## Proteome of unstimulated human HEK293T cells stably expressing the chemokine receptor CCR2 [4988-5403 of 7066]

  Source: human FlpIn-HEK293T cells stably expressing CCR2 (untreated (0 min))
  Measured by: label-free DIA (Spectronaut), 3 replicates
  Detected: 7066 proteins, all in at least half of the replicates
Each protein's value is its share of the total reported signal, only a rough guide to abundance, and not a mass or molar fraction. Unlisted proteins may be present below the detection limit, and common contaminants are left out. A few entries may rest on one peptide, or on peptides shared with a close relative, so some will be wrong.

4988. TIMMDC1, Complex I assembly factor TIMMDC1, mitochondrial  6.7 ppm
4989. RPUSD2, Pseudouridylate synthase RPUSD2  6.7 ppm
4990. FAM89A, Protein FAM89A  6.7 ppm
4991. MED19, Mediator of RNA polymerase II transcription subunit 19  6.7 ppm
4992. EPN3, Epsin-3  6.7 ppm
4993. ENTR1, Endosome-associated-trafficking regulator 1  6.7 ppm
4994. FCSK, L-fucose kinase  6.7 ppm
4995. MAPK9, Mitogen-activated protein kinase 9  6.7 ppm
4996. RECQL5, ATP-dependent DNA helicase Q5  6.7 ppm
4997. MTX3, Metaxin-3  6.7 ppm
4998. ITGA2, Integrin alpha-2  6.7 ppm
4999. SPATS2L, SPATS2-like protein  6.7 ppm
5000. SIRT6, NAD-dependent protein deacylase sirtuin-6  6.7 ppm
5001. CASKIN2, Caskin-2  6.7 ppm
5002. DNMBP, Dynamin-binding protein  6.7 ppm
5003. ARID1B, AT-rich interactive domain-containing protein 1B  6.7 ppm
5004. TMUB1, Transmembrane and ubiquitin-like domain-containing protein 1  6.7 ppm
5005. KIAA0319L, Dyslexia-associated protein KIAA0319-like protein  6.7 ppm
5006. RMC1, Regulator of MON1-CCZ1 complex  6.7 ppm
5007. LDLR, Low-density lipoprotein receptor  6.7 ppm
5008. SPRYD7, SPRY domain-containing protein 7  6.7 ppm
5009. LAMTOR2, Ragulator complex protein LAMTOR2  6.7 ppm
5010. ARHGAP19, Rho GTPase-activating protein 19  6.7 ppm
5011. CDC42EP4, Cdc42 effector protein 4  6.7 ppm
5012. TRABD, TraB domain-containing protein  6.6 ppm
5013. C19orf53, Leydig cell tumor 10 kDa protein homolog  6.6 ppm
5014. CTCFL, Transcriptional repressor CTCFL  6.6 ppm
5015. TIPIN, TIMELESS-interacting protein  6.6 ppm
5016. TXNDC15, Thioredoxin domain-containing protein 15  6.6 ppm
5017. PNMA1, Paraneoplastic antigen Ma1  6.6 ppm
5018. LGALS8, Galectin-8  6.6 ppm
5019. HOXA5, Homeobox protein Hox-A5  6.6 ppm
5020. MICU1, Calcium uptake protein 1, mitochondrial  6.6 ppm
5021. CORO1A, Coronin-1A  6.6 ppm
5022. IFRD1, Interferon-related developmental regulator 1  6.6 ppm
5023. PACS1, Phosphofurin acidic cluster sorting protein 1  6.6 ppm
5024. IFRD2, Interferon-related developmental regulator 2  6.6 ppm
5025. ANO5, Anoctamin-5  6.6 ppm
5026. EXOG, Nuclease EXOG, mitochondrial  6.6 ppm
5027. FAAH, Fatty-acid amide hydrolase 1  6.6 ppm
5028. CWC25, Pre-mRNA-splicing factor CWC25 homolog  6.6 ppm
5029. GNAQ, Guanine nucleotide-binding protein G(q) subunit alpha  6.6 ppm
5030. CEP350, Centrosome-associated protein 350  6.6 ppm
5031. KDM2B, Lysine-specific demethylase 2B  6.6 ppm
5032. CIT, Citron Rho-interacting kinase  6.6 ppm
5033. MPDZ, Multiple PDZ domain protein  6.5 ppm
5034. FAM168B, Myelin-associated neurite-outgrowth inhibitor  6.5 ppm
5035. MRPL34, Large ribosomal subunit protein bL34m  6.5 ppm
5036. AP1S3, AP-1 complex subunit sigma-3  6.5 ppm
5037. MYO5A, Unconventional myosin-Va  6.5 ppm
5038. SUFU, Suppressor of fused homolog  6.5 ppm
5039. PIAS2, E3 SUMO-protein ligase PIAS2  6.5 ppm
5040. ACSF2, Medium-chain acyl-CoA ligase ACSF2, mitochondrial  6.5 ppm
5041. CLASRP, CLK4-associating serine/arginine rich protein  6.5 ppm
5042. UPRT, Uracil phosphoribosyltransferase homolog  6.5 ppm
5043. DUS1L, tRNA-dihydrouridine(16/17) synthase [NAD(P)(+)]-like  6.5 ppm
5044. RNF123, E3 ubiquitin-protein ligase RNF123  6.5 ppm
5045. TAOK2, Serine/threonine-protein kinase TAO2  6.5 ppm
5046. LIMD1, LIM domain-containing protein 1  6.5 ppm
5047. SIKE1, Suppressor of IKBKE 1  6.5 ppm, detected in 2 of 3
5048. ZNF687, Zinc finger protein 687  6.5 ppm
5049. ARMC8, Armadillo repeat-containing protein 8  6.5 ppm
5050. ANLN, Anillin  6.5 ppm
5051. PIGO, GPI ethanolamine phosphate transferase 3, catalytic subunit  6.5 ppm
5052. SENP2, Sentrin-specific protease 2  6.5 ppm
5053. MPP7, MAGUK p55 subfamily member 7  6.5 ppm
5054. VMA22, Vacuolar ATPase assembly protein VMA22  6.5 ppm
5055. ARHGEF26, Rho guanine nucleotide exchange factor 26  6.5 ppm
5056. UBE2F, NEDD8-conjugating enzyme UBE2F  6.5 ppm
5057. PXK, PX domain-containing protein kinase-like protein  6.5 ppm
5058. KIF21A, Kinesin-like protein KIF21A  6.5 ppm
5059. FBXO9, F-box only protein 9  6.5 ppm
5060. ATXN3, Ataxin-3  6.5 ppm
5061. FKBP14, Peptidyl-prolyl cis-trans isomerase FKBP14  6.5 ppm
5062. DUS2, tRNA-dihydrouridine(20) synthase [NAD(P)+]-like  6.5 ppm
5063. MFN1, Mitofusin-1  6.5 ppm
5064. AMOTL1, Angiomotin-like protein 1  6.5 ppm
5065. WDR7, WD repeat-containing protein 7  6.5 ppm
5066. SLIT1, Slit homolog 1 protein  6.5 ppm, detected in 2 of 3
5067. SRR, Serine racemase  6.5 ppm
5068. AGPAT3, 1-acyl-sn-glycerol-3-phosphate acyltransferase gamma  6.4 ppm
5069. APTX, Aprataxin  6.4 ppm
5070. PYROXD1, Pyridine nucleotide-disulfide oxidoreductase domain-containing protein 1  6.4 ppm
5071. POLG2, DNA polymerase subunit gamma-2  6.4 ppm, detected in 2 of 3
5072. TUBE1, Tubulin epsilon chain  6.4 ppm
5073. RAB3B, Ras-related protein Rab-3B  6.4 ppm, detected in 2 of 3
5074. DCP1B, mRNA-decapping enzyme 1B  6.4 ppm
5075. BCAR1, Breast cancer anti-estrogen resistance protein 1  6.4 ppm
5076. TATDN3, Deoxyribonuclease TATDN3  6.4 ppm
5077. TSC1, Hamartin  6.4 ppm
5078. MRPS11, Small ribosomal subunit protein uS11m  6.4 ppm
5079. PRMT7, Protein arginine N-methyltransferase 7  6.4 ppm
5080. INTS2, Integrator complex subunit 2  6.4 ppm
5081. DYM, Dymeclin  6.4 ppm
5082. RHBDD2, Rhomboid domain-containing protein 2  6.4 ppm
5083. CCDC8, Coiled-coil domain-containing protein 8  6.4 ppm
5084. TRADD, Tumor necrosis factor receptor type 1-associated DEATH domain protein  6.4 ppm
5085. RSF1, Remodeling and spacing factor 1  6.4 ppm
5086. SALL2, Sal-like protein 2  6.4 ppm
5087. TNIP1, TNFAIP3-interacting protein 1  6.4 ppm
5088. LMF2, Lipase maturation factor 2  6.4 ppm
5089. ZNF146, Zinc finger protein OZF  6.4 ppm
5090. ENDOG, Endonuclease G, mitochondrial  6.4 ppm, detected in 2 of 3
5091. PBX3, Pre-B-cell leukemia transcription factor 3  6.4 ppm, detected in 2 of 3
5092. INPP5B, Type II inositol 1,4,5-trisphosphate 5-phosphatase  6.4 ppm
5093. CHD7, Chromodomain-helicase-DNA-binding protein 7  6.4 ppm
5094. SETX, Probable helicase senataxin  6.3 ppm
5095. MIOS, GATOR2 complex protein MIOS  6.3 ppm
5096. KIF5A, Kinesin heavy chain isoform 5A  6.3 ppm
5097. HMOX1, Heme oxygenase 1  6.3 ppm
5098. NRDE2, Nuclear exosome regulator NRDE2  6.3 ppm
5099. MCM3AP, Germinal-center associated nuclear protein  6.3 ppm
5100. VPS41, Vacuolar protein sorting-associated protein 41 homolog  6.3 ppm
5101. HOOK2, Protein Hook homolog 2  6.3 ppm
5102. WDR81, WD repeat-containing protein 81  6.3 ppm
5103. NPTN, Neuroplastin  6.3 ppm
5104. HTATIP2, Protein HTATIP2  6.3 ppm
5105. PCF11, Pre-mRNA cleavage complex 2 protein Pcf11  6.3 ppm
5106. ARHGEF10, Rho guanine nucleotide exchange factor 10  6.3 ppm
5107. SLC17A5, Sialin  6.3 ppm
5108. TEX2, Testis-expressed protein 2  6.3 ppm
5109. VGLL4, Transcription cofactor vestigial-like protein 4  6.3 ppm
5110. RBSN, Rabenosyn-5  6.3 ppm
5111. PAGR1, PAXIP1-associated glutamate-rich protein 1  6.3 ppm
5112. GOLGA5, Golgin subfamily A member 5  6.3 ppm
5113. AFTPH, Aftiphilin  6.3 ppm
5114. DHX34, Probable ATP-dependent RNA helicase DHX34  6.3 ppm
5115. TOR1B, Torsin-1B  6.3 ppm
5116. NHERF2, Na(+)/H(+) exchange regulatory cofactor NHE-RF2  6.3 ppm
5117. HPS6, BLOC-2 complex member HPS6  6.3 ppm
5118. SRXN1, Sulfiredoxin-1  6.3 ppm
5119. OS9, Protein OS-9  6.3 ppm
5120. DYRK1A, Dual specificity tyrosine-phosphorylation-regulated kinase 1A  6.2 ppm
5121. LRRC8A, Volume-regulated anion channel subunit LRRC8A  6.2 ppm
5122. CYSTM1, Cysteine-rich and transmembrane domain-containing protein 1  6.2 ppm
5123. CCDC91, Coiled-coil domain-containing protein 91  6.2 ppm
5124. MBLAC2, Acyl-coenzyme A thioesterase MBLAC2  6.2 ppm
5125. GPBP1, Vasculin  6.2 ppm
5126. LPCAT3, Lysophospholipid acyltransferase 5  6.2 ppm, detected in 2 of 3
5127. BRMS1L, Breast cancer metastasis-suppressor 1-like protein  6.2 ppm
5128. PTPRA, Receptor-type tyrosine-protein phosphatase alpha  6.2 ppm
5129. KIDINS220, Kinase D-interacting substrate of 220 kDa  6.2 ppm
5130. VCPIP1, Deubiquitinating protein VCPIP1  6.2 ppm
5131. TTC9C, Tetratricopeptide repeat protein 9C  6.2 ppm
5132. ALKBH2, DNA oxidative demethylase ALKBH2  6.2 ppm
5133. RYBP, RING1 and YY1-binding protein  6.2 ppm
5134. ALG9, Alpha-1,2-mannosyltransferase ALG9  6.2 ppm
5135. RIPK2, Receptor-interacting serine/threonine-protein kinase 2  6.2 ppm
5136. ZFP91, E3 ubiquitin-protein ligase ZFP91  6.2 ppm
5137. SELENOF, Selenoprotein F  6.2 ppm
5138. HECA, Headcase protein homolog  6.2 ppm
5139. DHTKD1, 2-oxoadipate dehydrogenase complex component E1  6.2 ppm
5140. LIN28B, Protein lin-28 homolog B  6.1 ppm
5141. COMTD1, Catechol O-methyltransferase domain-containing protein 1  6.1 ppm
5142. ZBTB33, Transcriptional regulator Kaiso  6.1 ppm
5143. COX11, Cytochrome c oxidase assembly protein COX11, mitochondrial  6.1 ppm
5144. TMEM50A, Transmembrane protein 50A  6.1 ppm
5145. MED22, Mediator of RNA polymerase II transcription subunit 22  6.1 ppm
5146. PHF23, PHD finger protein 23  6.1 ppm
5147. SDHAF2, Succinate dehydrogenase assembly factor 2, mitochondrial  6.1 ppm
5148. KCT2, Keratinocyte-associated transmembrane protein 2  6.1 ppm
5149. JUND, Transcription factor JunD  6.1 ppm
5150. DPY19L3, Protein C-mannosyl-transferase DPY19L3  6.1 ppm
5151. TMEM123, Porimin  6.1 ppm
5152. PGS1, CDP-diacylglycerol--glycerol-3-phosphate 3-phosphatidyltransferase, mitochondrial  6.1 ppm
5153. ZDHHC13, Palmitoyltransferase ZDHHC13  6.1 ppm
5154. UBP1, Upstream-binding protein 1  6.1 ppm
5155. MYO19, Unconventional myosin-XIX  6.1 ppm
5156. MAP2, Microtubule-associated protein 2  6.1 ppm
5157. BRD7, Bromodomain-containing protein 7  6.1 ppm
5158. SORBS1, Sorbin and SH3 domain-containing protein 1  6.1 ppm
5159. TAF9B, Transcription initiation factor TFIID subunit 9B  6 ppm
5160. RAP2A, Ras-related protein Rap-2a  6 ppm
5161. ORC6, Origin recognition complex subunit 6  6 ppm
5162. NIPSNAP3A, Protein NipSnap homolog 3A  6 ppm
5163. RAD1, Cell cycle checkpoint protein RAD1  6 ppm
5164. STX17, Syntaxin-17  6 ppm
5165. TONSL, Tonsoku-like protein  6 ppm
5166. MTERF3, Transcription termination factor 3, mitochondrial  6 ppm
5167. IGF1R, Insulin-like growth factor 1 receptor  6 ppm
5168. USF1, Upstream stimulatory factor 1  6 ppm
5169. ATG2A, Autophagy-related protein 2 homolog A  6 ppm
5170. TMEM126A, Transmembrane protein 126A  6 ppm
5171. TRIM11, E3 ubiquitin-protein ligase TRIM11  6 ppm
5172. RILPL1, RILP-like protein 1  6 ppm
5173. SEC11C, Signal peptidase complex catalytic subunit SEC11C  6 ppm
5174. TMEM245, Transmembrane protein 245  6 ppm
5175. SQSTM1, Sequestosome-1  6 ppm
5176. QSER1, Glutamine and serine-rich protein 1  5.9 ppm
5177. NIBAN1, Protein Niban 1  5.9 ppm
5178. ABAT, 4-aminobutyrate aminotransferase, mitochondrial  5.9 ppm
5179. TRIT1, tRNA dimethylallyltransferase  5.9 ppm
5180. RBM47, RNA-binding protein 47  5.9 ppm
5181. RAB29, Ras-related protein Rab-7L1  5.9 ppm
5182. KATNAL1, Katanin p60 ATPase-containing subunit A-like 1  5.9 ppm
5183. MAD2L1BP, MAD2L1-binding protein  5.9 ppm
5184. AVL9, Late secretory pathway protein AVL9 homolog  5.9 ppm
5185. MED11, Mediator of RNA polymerase II transcription subunit 11  5.9 ppm
5186. EPHB4, Ephrin type-B receptor 4  5.9 ppm
5187. SMG6, Telomerase-binding protein EST1A  5.9 ppm
5188. POLG, DNA polymerase subunit gamma-1  5.9 ppm
5189. PCIF1, mRNA (2'-O-methyladenosine-N(6)-)-methyltransferase  5.9 ppm
5190. TLK2, Serine/threonine-protein kinase tousled-like 2  5.9 ppm
5191. B4GALT5, Beta-1,4-galactosyltransferase 5  5.9 ppm
5192. YEATS2, YEATS domain-containing protein 2  5.9 ppm
5193. INTS8, Integrator complex subunit 8  5.9 ppm
5194. ACSS2, Acetyl-coenzyme A synthetase, cytoplasmic  5.9 ppm
5195. IFT22, Intraflagellar transport protein 22 homolog  5.9 ppm
5196. SYP, Synaptophysin  5.9 ppm
5197. METTL9, Protein-L-histidine N-pros-methyltransferase  5.9 ppm
5198. ELP6, Elongator complex protein 6  5.9 ppm
5199. BORCS7, BLOC-1-related complex subunit 7  5.9 ppm
5200. MEIS2, Homeobox protein Meis2  5.9 ppm
5201. STK38, Serine/threonine-protein kinase 38  5.9 ppm
5202. COMMD1, COMM domain-containing protein 1  5.9 ppm
5203. NCOA7, Nuclear receptor coactivator 7  5.9 ppm
5204. TRAPPC9, Trafficking protein particle complex subunit 9  5.8 ppm
5205. PRR14L, Protein PRR14L  5.8 ppm
5206. UACA, Uveal autoantigen with coiled-coil domains and ankyrin repeats  5.8 ppm
5207. MGAT1, Alpha-1,3-mannosyl-glycoprotein 2-beta-N-acetylglucosaminyltransferase  5.8 ppm
5208. FAM83D, Protein FAM83D  5.8 ppm
5209. CAMKK1, Calcium/calmodulin-dependent protein kinase kinase 1  5.8 ppm
5210. DHRS1, Dehydrogenase/reductase SDR family member 1  5.8 ppm
5211. NDUFB5, NADH dehydrogenase [ubiquinone] 1 beta subcomplex subunit 5, mitochondrial  5.8 ppm
5212. ST7, Suppressor of tumorigenicity 7 protein  5.8 ppm
5213. ZNF483, Zinc finger protein 483  5.8 ppm
5214. KHDC4, KH homology domain-containing protein 4  5.8 ppm
5215. GRIP1, Glutamate receptor-interacting protein 1  5.8 ppm
5216. ABHD12, Lysophosphatidylserine lipase ABHD12  5.8 ppm
5217. JADE3, Protein Jade-3  5.8 ppm
5218. ASL, Argininosuccinate lyase  5.8 ppm, detected in 2 of 3
5219. MIF4GD, MIF4G domain-containing protein  5.8 ppm
5220. CACNA2D1, Voltage-dependent calcium channel subunit alpha-2/delta-1  5.8 ppm
5221. PRMT6, Protein arginine N-methyltransferase 6  5.8 ppm
5222. SLC25A19, Mitochondrial thiamine pyrophosphate carrier  5.8 ppm
5223. TMSB15A/TMSB15B, Thymosin beta-15A  5.8 ppm
5224. PPP2R5A, Serine/threonine-protein phosphatase 2A 56 kDa regulatory subunit alpha isoform  5.8 ppm
5225. UBL5, Ubiquitin-like protein 5  5.8 ppm
5226. FPGS, Folylpolyglutamate synthase, mitochondrial  5.8 ppm
5227. TRAPPC12, Trafficking protein particle complex subunit 12  5.8 ppm
5228. CHD9, Chromodomain-helicase-DNA-binding protein 9  5.8 ppm
5229. FAAP20, Fanconi anemia core complex-associated protein 20  5.7 ppm
5230. SLC35E1, Solute carrier family 35 member E1  5.7 ppm
5231. BRI3, Membrane protein BRI3  5.7 ppm
5232. CYTH1, Cytohesin-1  5.7 ppm
5233. MYO5C, Unconventional myosin-Vc  5.7 ppm
5234. CCP110, Centriolar coiled-coil protein of 110 kDa  5.7 ppm
5235. XPO6, Exportin-6  5.7 ppm
5236. ZIC2, Zinc finger protein ZIC 2  5.7 ppm
5237. GPATCH8, G patch domain-containing protein 8  5.7 ppm
5238. MAST2, Microtubule-associated serine/threonine-protein kinase 2  5.7 ppm
5239. PDCL, Phosducin-like protein  5.7 ppm
5240. NCAPH2, Condensin-2 complex subunit H2  5.7 ppm
5241. SYK, Tyrosine-protein kinase SYK  5.7 ppm
5242. CEP76, Centrosomal protein of 76 kDa  5.7 ppm
5243. AKIRIN2, Akirin-2  5.7 ppm
5244. PIGK, GPI-anchor transamidase  5.7 ppm
5245. PTPRS, Receptor-type tyrosine-protein phosphatase S  5.7 ppm
5246. GGA1, ADP-ribosylation factor-binding protein GGA1  5.7 ppm
5247. TDRD7, Tudor domain-containing protein 7  5.7 ppm
5248. FAM76A, Protein FAM76A  5.7 ppm
5249. NCEH1, Neutral cholesterol ester hydrolase 1  5.7 ppm
5250. PASK, PAS domain-containing serine/threonine-protein kinase  5.7 ppm
5251. DCP2, m7GpppN-mRNA hydrolase  5.7 ppm
5252. LCOR, Ligand-dependent corepressor  5.7 ppm
5253. KMT2C, Histone-lysine N-methyltransferase 2C  5.6 ppm
5254. PRKRIP1, PRKR-interacting protein 1  5.6 ppm
5255. HDHD3, Haloacid dehalogenase-like hydrolase domain-containing protein 3  5.6 ppm
5256. DVL1/DVL1P1, Segment polarity protein dishevelled homolog DVL-1  5.6 ppm
5257. EYA3, Protein phosphatase EYA3  5.6 ppm
5258. RXRB, Retinoic acid receptor RXR-beta  5.6 ppm
5259. GALNS, N-acetylgalactosamine-6-sulfatase  5.6 ppm
5260. STK11IP, Serine/threonine-protein kinase 11-interacting protein  5.6 ppm
5261. FNBP1L, Formin-binding protein 1-like  5.6 ppm
5262. MELK, Maternal embryonic leucine zipper kinase  5.6 ppm
5263. AGAP3, Arf-GAP with GTPase, ANK repeat and PH domain-containing protein 3  5.6 ppm
5264. SHB, SH2 domain-containing adapter protein B  5.6 ppm
5265. ABCA3, Phospholipid-transporting ATPase ABCA3  5.6 ppm
5266. SPINT2, Kunitz-type protease inhibitor 2  5.6 ppm
5267. KCMF1, E3 ubiquitin-protein ligase KCMF1  5.6 ppm
5268. SFN, 14-3-3 protein sigma  5.6 ppm
5269. MAN2A1, Alpha-mannosidase 2  5.6 ppm
5270. CENPM, Centromere protein M  5.6 ppm
5271. ITPRID2, Protein ITPRID2  5.6 ppm
5272. LYSMD3, LysM and putative peptidoglycan-binding domain-containing protein 3  5.6 ppm
5273. TMEM50B, Transmembrane protein 50B  5.6 ppm
5274. SLC4A7, Sodium bicarbonate cotransporter 3  5.6 ppm
5275. KIF1C, Kinesin-like protein KIF1C  5.6 ppm
5276. HASPIN, Serine/threonine-protein kinase haspin  5.6 ppm
5277. IFT20, Intraflagellar transport protein 20 homolog  5.6 ppm
5278. ITFG1, T-cell immunomodulatory protein  5.6 ppm
5279. SIX4, Homeobox protein SIX4  5.5 ppm
5280. BAG1, BAG family molecular chaperone regulator 1  5.5 ppm
5281. CENPB, Major centromere autoantigen B  5.5 ppm
5282. CDC7, Cell division cycle 7-related protein kinase  5.5 ppm
5283. USP1, Ubiquitin carboxyl-terminal hydrolase 1  5.5 ppm
5284. PLGRKT, Plasminogen receptor (KT)  5.5 ppm
5285. NSRP1, Nuclear speckle splicing regulatory protein 1  5.5 ppm
5286. SLC6A15, Sodium-dependent neutral amino acid transporter B(0)AT2  5.5 ppm
5287. MNX1, Motor neuron and pancreas homeobox protein 1  5.5 ppm
5288. RNF41, E3 ubiquitin-protein ligase NRDP1  5.5 ppm
5289. PRDM2, PR domain zinc finger protein 2  5.5 ppm
5290. NFIC, Nuclear factor 1 C-type  5.5 ppm, detected in 2 of 3
5291. MAN1A1, Mannosyl-oligosaccharide 1,2-alpha-mannosidase IA  5.5 ppm
5292. DIPK2A, Divergent protein kinase domain 2A  5.5 ppm
5293. COPRS, Coordinator of PRMT5 and differentiation stimulator  5.5 ppm
5294. SETD1B, Histone-lysine N-methyltransferase SETD1B  5.5 ppm
5295. MCC, Colorectal mutant cancer protein  5.5 ppm
5296. EGFR, Epidermal growth factor receptor  5.5 ppm
5297. RHBDD3, Rhomboid domain-containing protein 3  5.5 ppm
5298. ADAMTS1, A disintegrin and metalloproteinase with thrombospondin motifs 1  5.5 ppm
5299. RBM23, Probable RNA-binding protein 23  5.5 ppm
5300. CCNYL1, Cyclin-Y-like protein 1  5.5 ppm
5301. MECP2, Methyl-CpG-binding protein 2  5.5 ppm
5302. HSPB1, Heat shock protein beta-1  5.5 ppm
5303. FSTL1, Follistatin-related protein 1  5.5 ppm
5304. D2HGDH, D-2-hydroxyglutarate dehydrogenase, mitochondrial  5.4 ppm
5305. CRELD2, Protein disulfide isomerase CRELD2  5.4 ppm
5306. TCEAL1, Transcription elongation factor A protein-like 1  5.4 ppm
5307. GPAT4, Glycerol-3-phosphate acyltransferase 4  5.4 ppm
5308. PAG1, Phosphoprotein associated with glycosphingolipid-enriched microdomains 1  5.4 ppm, detected in 2 of 3
5309. GARRE1, Granule associated Rac and RHOG effector protein 1  5.4 ppm
5310. MSRA, Mitochondrial peptide methionine sulfoxide reductase  5.4 ppm
5311. TOM1L2, TOM1-like protein 2  5.4 ppm
5312. CIAO3, Cytosolic iron-sulfur assembly component 3  5.4 ppm
5313. CHURC1, Protein Churchill  5.4 ppm
5314. HOXD13, Homeobox protein Hox-D13  5.4 ppm
5315. EAF1, ELL-associated factor 1  5.4 ppm
5316. PAK1IP1, p21-activated protein kinase-interacting protein 1  5.4 ppm
5317. IFI35, Interferon-induced 35 kDa protein  5.4 ppm
5318. GPRC5A, Retinoic acid-induced protein 3  5.4 ppm
5319. SH3GL3, Endophilin-A3  5.4 ppm
5320. TTC13, Tetratricopeptide repeat protein 13  5.4 ppm
5321. NARS2, Asparaginyl-tRNA synthetase  5.4 ppm
5322. CDR2, Cerebellar degeneration-related protein 2  5.4 ppm
5323. TUBGCP6, Gamma-tubulin complex component 6  5.4 ppm
5324. THAP11, THAP domain-containing protein 11  5.4 ppm
5325. SLC7A6, Y+L amino acid transporter 2  5.4 ppm
5326. PBX1, Pre-B-cell leukemia transcription factor 1  5.4 ppm
5327. TRAM1, Translocating chain-associated membrane protein 1  5.4 ppm
5328. ITSN2, Intersectin-2  5.4 ppm
5329. MARK3, MAP/microtubule affinity-regulating kinase 3  5.3 ppm
5330. SH3PXD2B, SH3 and PX domain-containing protein 2B  5.3 ppm
5331. ARHGEF11, Rho guanine nucleotide exchange factor 11  5.3 ppm
5332. PLCH1, 1-phosphatidylinositol 4,5-bisphosphate phosphodiesterase eta-1  5.3 ppm
5333. TGFBRAP1, Transforming growth factor-beta receptor-associated protein 1  5.3 ppm
5334. TOP3B, DNA topoisomerase 3-beta-1  5.3 ppm
5335. WDFY1, WD repeat and FYVE domain-containing protein 1  5.3 ppm
5336. MCM10, Protein MCM10 homolog  5.3 ppm
5337. PDSS2, All trans-polyprenyl-diphosphate synthase PDSS2  5.3 ppm
5338. NFIB, Nuclear factor 1 B-type  5.3 ppm
5339. RIOX2, Ribosomal oxygenase 2  5.3 ppm
5340. TAF4, Transcription initiation factor TFIID subunit 4  5.3 ppm
5341. RUSC1, AP-4 complex accessory subunit RUSC1  5.3 ppm
5342. PTPRK, Receptor-type tyrosine-protein phosphatase kappa  5.3 ppm
5343. DNMT3A, DNA (cytosine-5)-methyltransferase 3A  5.3 ppm
5344. MARCHF6, E3 ubiquitin-protein ligase MARCHF6  5.3 ppm
5345. TMEM177, Transmembrane protein 177  5.3 ppm, detected in 2 of 3
5346. FBRS, Probable fibrosin-1  5.3 ppm
5347. DNTTIP1, Deoxynucleotidyltransferase terminal-interacting protein 1  5.3 ppm
5348. RASAL2, Ras GTPase-activating protein nGAP  5.3 ppm
5349. NDOR1, NADPH-dependent diflavin oxidoreductase 1  5.3 ppm
5350. GPR89A/GPR89B, Golgi pH regulator A  5.3 ppm
5351. RAPGEF6, Rap guanine nucleotide exchange factor 6  5.3 ppm
5352. PARL, Presenilin-associated rhomboid-like protein, mitochondrial  5.3 ppm
5353. ZIC5, Zinc finger protein ZIC 5  5.3 ppm
5354. USP32, Ubiquitin carboxyl-terminal hydrolase 32  5.3 ppm
5355. HDAC3, Histone deacetylase 3  5.3 ppm
5356. FDX1, Adrenodoxin, mitochondrial  5.3 ppm
5357. RTN4IP1, NAD(P)H oxidoreductase RTN4IP1, mitochondrial  5.3 ppm
5358. IP6K1, Inositol hexakisphosphate kinase 1  5.3 ppm
5359. OSBPL2, Oxysterol-binding protein-related protein 2  5.3 ppm
5360. OXR1, Oxidation resistance protein 1  5.3 ppm
5361. NUFIP1, FMR1-interacting protein NUFIP1  5.3 ppm, detected in 2 of 3
5362. ACOT13, Acyl-coenzyme A thioesterase 13  5.3 ppm
5363. PDPR, Pyruvate dehydrogenase phosphatase regulatory subunit, mitochondrial  5.3 ppm
5364. FANCG, Fanconi anemia group G protein  5.3 ppm
5365. PIK3R1, Phosphatidylinositol 3-kinase regulatory subunit alpha  5.2 ppm
5366. ABCC1, Multidrug resistance-associated protein 1  5.2 ppm
5367. ZNF574, Zinc finger protein 574  5.2 ppm
5368. RNF31, E3 ubiquitin-protein ligase RNF31  5.2 ppm
5369. PEX6, Peroxisomal ATPase PEX6  5.2 ppm
5370. RP9, Retinitis pigmentosa 9 protein  5.2 ppm
5371. ANKRD27, Ankyrin repeat domain-containing protein 27  5.2 ppm
5372. CAMKK2, Calcium/calmodulin-dependent protein kinase kinase 2  5.2 ppm
5373. ABHD16A, Phosphatidylserine lipase ABHD16A  5.2 ppm
5374. ZNF768, Zinc finger protein 768  5.2 ppm
5375. GSTZ1, Maleylacetoacetate isomerase  5.2 ppm
5376. ULBP2, UL16-binding protein 2  5.2 ppm, detected in 2 of 3
5377. SLFN5, Schlafen family member 5  5.2 ppm
5378. MVB12A, Multivesicular body subunit 12A  5.2 ppm
5379. SOS1, Son of sevenless homolog 1  5.2 ppm
5380. SENP8, Sentrin-specific protease 8  5.2 ppm, detected in 2 of 3
5381. CCNDBP1, Cyclin-D1-binding protein 1  5.2 ppm
5382. NR2E3, Photoreceptor-specific nuclear receptor  5.2 ppm
5383. R3HDM1, R3H domain-containing protein 1  5.2 ppm
5384. MUL1, Mitochondrial ubiquitin ligase activator of NFKB 1  5.2 ppm
5385. POGK, Pogo transposable element with KRAB domain  5.2 ppm
5386. NME6, Nucleoside diphosphate kinase 6  5.2 ppm
5387. PUS7L, Pseudouridylate synthase PUS7L  5.2 ppm
5388. IFT57, Intraflagellar transport protein 57 homolog  5.2 ppm
5389. TAPT1, Transmembrane anterior posterior transformation protein 1 homolog  5.1 ppm
5390. H6PD, GDH/6PGL endoplasmic bifunctional protein  5.1 ppm
5391. CYB5D2, Neuferricin  5.1 ppm
5392. EIF2AK4, eIF-2-alpha kinase GCN2  5.1 ppm
5393. KLHL22, Kelch-like protein 22  5.1 ppm
5394. CYB561D2, Transmembrane reductase CYB561D2  5.1 ppm
5395. FHIP2B, FHF complex subunit HOOK-interacting protein 2B  5.1 ppm
5396. LAMA5, Laminin subunit alpha-5  5.1 ppm
5397. CAMSAP3, Calmodulin-regulated spectrin-associated protein 3  5.1 ppm
5398. CEP44, Centrosomal protein of 44 kDa  5.1 ppm
5399. SLC25A21, Mitochondrial 2-oxodicarboxylate carrier  5.1 ppm
5400. MSMO1, Methylsterol monooxygenase 1  5.1 ppm
5401. TBC1D10A, TBC1 domain family member 10A  5.1 ppm
5402. IVNS1ABP, Influenza virus NS1A-binding protein  5.1 ppm
5403. EEF2K, Eukaryotic elongation factor 2 kinase  5.1 ppm